# Budding yeast expressing a misfolding 1M3U-YFP mutant versus wild-type 1M3U-YFP: whole-cell proteome

Yeast cells expressed YFP fusions of the homomeric protein 1M3U from a low-copy plasmid. The fusion was either wild-type or a mutant that misfolds and aggregates. Misfolded proteins are normally recognized by chaperones and removed by ubiquitin-dependent degradation.

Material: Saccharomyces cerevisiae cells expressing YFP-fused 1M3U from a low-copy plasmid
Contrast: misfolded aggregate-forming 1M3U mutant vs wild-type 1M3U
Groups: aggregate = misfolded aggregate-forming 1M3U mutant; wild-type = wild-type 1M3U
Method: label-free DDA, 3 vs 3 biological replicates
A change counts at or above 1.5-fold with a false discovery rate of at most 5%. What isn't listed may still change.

Of 3556 proteins tested, 1 was higher and none lower in “aggregate” than in “wild-type”.

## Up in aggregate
CUZ1 (CDC48-associated ubiquitin-like/zinc finger protein 1); 1.5-fold

YFP peptides report the level of the fusion construct, and they are lower with the misfolding mutant, consistent with its clearance. The native protein that rose, CUZ1, associates with the CDC48 segregase and the proteasome. This points modestly to the ubiquitin–proteasome route, not to a broad chaperone response.